## Polar metabolites in culture medium of Babesia divergens-infected human red blood cell cultures

Babesia divergens, an apicomplexan blood parasite of cattle and humans, was grown in human A+ erythrocytes in RPMI 1640 supplemented with human serum and hypoxanthine. When the cultures reached roughly 40% parasitemia, the cell-free supernatant was collected by sequential centrifugation. It was then extracted with acetonitrile and analysed by capillary electrophoresis mass spectrometry.

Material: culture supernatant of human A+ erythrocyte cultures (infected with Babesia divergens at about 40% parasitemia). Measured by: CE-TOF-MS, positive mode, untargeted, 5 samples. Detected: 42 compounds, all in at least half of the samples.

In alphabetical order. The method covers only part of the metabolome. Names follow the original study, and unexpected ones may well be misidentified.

• 2-Aminobutyric acid or 4-Aminobutyric acid
• 4-Aminobenzoic acid
• Arginine
• Asp-Lys
• Aspartic acid
• Betaine
• CAR 2:0
• Carnitine
• Choline
• Citrulline
• Creatine
• Creatinine
• Cystine
• Deoxyguanosine
• Gly-Asn-His
• Glycerophosphocholine
• Glycine
• Hexadecasphinganine
• Hypoxanthine
• Inosine
• Lysine
• Methionine sulfoxide
• N-Deoxyfructosyl-leucine or N-Deoxyfructosyl-isoleucine
• N-Deoxyfructosyl-phenylalanine
• N-Deoxyfructosyl-tyrosine
• N-Deoxyfructosyl-valine
• N-Fructosyl-arginine
• N-Fructosyllysine
• Neuraminic acid
• Nicotinamide mononucleotide
• Nicotinamide N-oxide
• Nicotinamide or Isonicotinamide
• Ornithine
• Proline betaine
• Pyridoxal
• Pyridoxine or Noradrenaline
• Pyroglutamine
• Thiamine
• trans-4-Hydroxyproline
• Tryptophan
• Tryptophan betaine
• Valine

The list mixes medium and serum components such as amino acids, choline, carnitines and vitamins with glycated amino acids formed from medium glucose. Citrulline is detected, a product of arginine breakdown. The medium also receives material from red cells lysed as parasites egress.